Fecal metabolites in colorectal cancer patients versus healthy controls (targeted LC-MS/MS, positive ion mode)

Stool was collected from people diagnosed with colorectal adenocarcinoma on colonoscopy and from people with no colorectal pathology. None had taken antibiotics or probiotics in the previous two months or had prior surgery or radiotherapy. Extracts were profiled with a targeted multiple-reaction-monitoring panel, so the changes are differences in feces between patient groups, not within tumour tissue.

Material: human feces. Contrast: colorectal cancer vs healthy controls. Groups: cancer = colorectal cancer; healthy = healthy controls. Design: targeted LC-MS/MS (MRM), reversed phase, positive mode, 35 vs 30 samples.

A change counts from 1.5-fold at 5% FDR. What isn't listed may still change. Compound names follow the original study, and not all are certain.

Of 1015 compounds tested, 80 were higher and 69 lower in “cancer” than in “healthy”.

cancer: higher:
CE 20:4 — 10×, 35/35 agree
SM 18:1;O2/22:1 — 10×, 33/35 agree
LPC O-22:2 — 9.8×, 29/35 agree
SM 18:2;O2/24:1 — 9.3×, 32/35 agree
LPC O-20:1 — 8.3×, 31/35 agree
LPC O-24:1 — 8.3×, 31/35 agree
PC O-18:1_24:1 — 8×, 31/35 agree
SM 18:1;O2/16:1 — 8×, 30/35 agree
SM 18:1;O2/17:1 — 7.8×, 34/35 agree
LPC O-20:2 — 7.7×, 32/35 agree
LPC O-22:1 — 7.6×, 29/35 agree
CE 18:2 — 7.1×, 33/35 agree
TG 16:0_16:0_20:4 — 6.7×, 31/35 agree
SM 18:2;O2/14:0 — 6.2×, 31/35 agree
SM 18:1;O2/20:1 — 6.1×, 29/35 agree
TG 18:0_18:1_20:4 — 5.9×, 28/35 agree
SM 18:1;O2/24:1 — 5.8×, 30/35 agree
SM 18:2;O2/26:1 — 5.5×, 29/35 agree
TG 16:0_18:1_20:4 — 5.4×, 31/35 agree
SM 18:1;O2/21:1 — 5×, 31/35 agree
TG 18:1_18:2_20:4 — 4.7×, 26/35 agree
TG 18:0_18:2_20:4 — 4.6×, 29/35 agree
LPC O-18:1 — 4.2×, 29/35 agree
SM 18:2;O2/18:1 — 4.1×, 32/35 agree
SM 18:2;O2/22:1 — 4.1×, 27/35 agree
Betaine — 3.9×, 27/35 agree
TG 16:0_18:1_22:6 — 3.8×, 25/35 agree
CE 16:0 — 3.6×, 32/35 agree
SM 18:1;O2/12:0 — 3.6×, 30/35 agree
Carnitine — 3.5×, 28/35 agree
PC O-18:1_22:0 — 3.4×, 31/35 agree
Cinnamic acid — 3.3×, 34/35 agree
LPC O-20:0 — 3.2×, 30/35 agree
IMP — 3.2×, 32/35 agree
CE 18:1 — 3.1×, 33/35 agree
Homophenylalanine — 3.1×, 28/35 agree
CE 22:6 — 3.1×, 28/35 agree
Hex2Cer 18:1;O2/24:1 — 3×, 30/35 agree
Hex2Cer 18:1;O2/16:0 — 3×, 28/35 agree
LPC O-24:0 — 3×, 29/35 agree
4-Hydroxybenzaldehyde — 2.9×, 28/35 agree
LPC O-22:0 — 2.9×, 30/35 agree
N-Phenylacetylphenylalanine — 2.8×, 27/35 agree
(4-Ethoxyphenyl)urea — 2.8×, 27/35 agree
CE 20:3 — 2.8×, 30/35 agree
MG 20:4 — 2.8×, 27/35 agree
SM 18:1;O2/26:1 — 2.8×, 28/35 agree
LPC 0:0/20:1 — 2.8×, 34/35 agree
LPC 0:0/20:2 — 2.7×, 28/35 agree
LPC O-18:0 — 2.7×, 31/35 agree
PC O-16:0_14:1 — 2.6×, 27/35 agree
Cer 18:2;O2/24:1 — 2.5×, 31/35 agree
SM 18:1;O2/15:0 — 2.5×, 28/35 agree
LPC O-16:0 — 2.5×, 27/35 agree
Pro-Val — 2.5×, 29/35 agree
Pro-Glu — 2.3×, 28/35 agree
PC 16:0_18:0 — 2.3×, 29/35 agree
Gly-Gly-Phe — 2.2×, 25/35 agree
Tryptophan betaine — 2.2×, 25/35 agree
Cer 18:2;O2/20:0 — 2.2×, 31/35 agree
2-Phenylacetamide — 2.2×, 27/35 agree
SM 18:1;O2/16:0 — 2.2×, 28/35 agree
LPC 0:0/22:1 — 2.1×, 31/35 agree
LPC 24:2 — 2.1×, 28/35 agree
Cer 18:2;O2/16:0 — 2.1×, 34/35 agree
Gly-Leu-Ala — 2.1×, 28/35 agree
LPC 20:3 — 2×, 28/35 agree
16-Dehydroprogesterone — 2×, 27/35 agree
(Z)-Guggulsterone — 2×, 29/35 agree
LPC 22:1/0:0 — 2×, 29/35 agree
SM 18:1;O2/19:0 — 2×, 29/35 agree
7-Methyluric acid — 2×, 26/35 agree
LPC O-16:1 — 1.9×, 31/35 agree
SM 18:1;O2/24:0 — 1.9×, 28/35 agree
Cer 18:2;O2/24:0 — 1.8×, 26/35 agree
Cer 18:2;O2/18:0 — 1.7×, 25/35 agree
PC O-16:0_16:0 — 1.7×, 27/35 agree
S-Methylthiocitrulline — 1.6×, 28/35 agree
Trp-Thr — 1.6×, 26/35 agree
SPH 16:1;O2 — 1.6×, 29/35 agree

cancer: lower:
Theobromine — 24×, 25/35 agree
Urobilinogen — 17×, 25/35 agree
DG 18:3_18:3 — 6.8×, 29/35 agree
S-Sulfocysteine — 5.3×, 26/35 agree
2'-Deoxyinosine 5'-monophosphate — 5.3×, 25/35 agree
Adrenosterone — 5.2×, 26/35 agree
HexCer 18:1;O2/18:0 — 4.8×, 29/35 agree
DG 18:2_18:2 — 4.6×, 26/35 agree
SM 18:1;O2/19:1 — 4.3×, 28/35 agree
Pregnanediol — 4.2×, 31/35 agree
5'-Methylthioadenosine — 3.8×, 29/35 agree
Cer 18:1;O3/22:0(2OH) — 3.8×, 31/35 agree
N-Methyl-4-hydroxyproline — 3.8×, 31/35 agree
Pyroglutamic acid — 3.7×, 28/35 agree
Cer 18:1;O2/23:0(2OH) — 3.6×, 28/35 agree
Cytosine — 3.5×, 29/35 agree
N-Acetylaspartic acid — 3.5×, 31/35 agree
4-Methoxyestrone or 2-Methoxyestrone — 3.5×, 28/35 agree
HexCer 18:1;O2/20:0 — 3.5×, 30/35 agree
Farnesylacetone — 3.3×, 28/35 agree
PE P-18:1_14:0 — 3.1×, 27/35 agree
HexCer 18:1;O2/22:0 — 3.1×, 30/35 agree
5-Methylcytidine — 3.1×, 28/35 agree
Tyr-Thr — 3×, 31/35 agree
HexCer 18:1;O2/23:0 — 3×, 28/35 agree
7alpha,25-Dihydroxycholesterol — 2.9×, 29/35 agree
Arg-Glu — 2.9×, 27/35 agree
FA 20:6 — 2.9×, 29/35 agree
Aminobutyric acid — 2.8×, 28/35 agree
HexCer 18:2;O2/24:0 — 2.8×, 25/35 agree
DG 18:2_18:3 — 2.8×, 25/35 agree
TG 18:2_18:3_18:4 — 2.8×, 26/35 agree
HexCer 16:1;O2/24:1 — 2.7×, 25/35 agree
Ribosyl adenosine — 2.7×, 28/35 agree
SHexCer 18:1;O2/16:0 — 2.6×, 29/35 agree
Caldine — 2.5×, 27/35 agree
HexCer 18:1;O2/20:1 — 2.4×, 28/35 agree
Cer 18:1;O3/23:0(2OH) — 2.3×, 30/35 agree
Asp-Arg — 2.3×, 28/35 agree
Cer 17:0;O3/24:0 — 2.3×, 26/35 agree
Ile-Ile-Thr — 2.2×, 27/35 agree
HexCer 18:2;O2/16:0 — 2.2×, 27/35 agree
SHexCer 18:1;O2/16:0;O — 2.2×, 25/35 agree
Met-Pro — 2.2×, 29/35 agree
N1,N8-Diacetylspermidine — 2.2×, 25/35 agree
Tyrosine methyl ester — 2.1×, 29/35 agree
Cortisone acetate — 2.1×, 29/35 agree
Glyphosate — 2.1×, 26/35 agree
N-Acetylserotonin — 2.1×, 27/35 agree
HexCer 18:1;O2/24:0 — 2.1×, 26/35 agree
Arg-Ser — 2×, 27/35 agree
3-Methylxanthine — 2×, 29/35 agree
Cytarabine — 2×, 26/35 agree
Leu-Leu-Gly — 2×, 25/35 agree
Phe-Ile-Gly — 2×, 27/35 agree
Cytidine — 2×, 26/35 agree
Leu-Leu-Leu — 1.9×, 28/35 agree
Cer 18:1;O3/24:0 — 1.9×, 26/35 agree
MGDG 18:3_18:3 — 1.9×, 27/35 agree
Tryptamine — 1.8×, 30/35 agree
LPE P-16:1 — 1.7×, 26/35 agree
Dipropyl phthalate — 1.7×, 30/35 agree
Cer 18:0;O3/18:0 — 1.7×, 25/35 agree
3-Methylphenylalanine — 1.7×, 28/35 agree
Ala-Pro — 1.7×, 26/35 agree
Pro-His — 1.7×, 29/35 agree
Pro-Arg — 1.6×, 25/35 agree
Nicotinic acid — 1.6×, 27/35 agree
2,4-Dihydroxypteridine — 1.5×, 28/35 agree

Cholesteryl esters, above all CE 20:4 and CE 18:2, are higher in cancer stool along with many sphingomyelins, ether-linked lysophosphatidylcholines and arachidonate-containing triglycerides. These are typical blood and membrane lipids, so bleeding or shedding of tumour tissue into the lumen may contribute. Theobromine, a cocoa and tea alkaloid, is lower, which likely reflects diet rather than host metabolism; urobilinogen, a bacterial product of bilirubin, is also lower.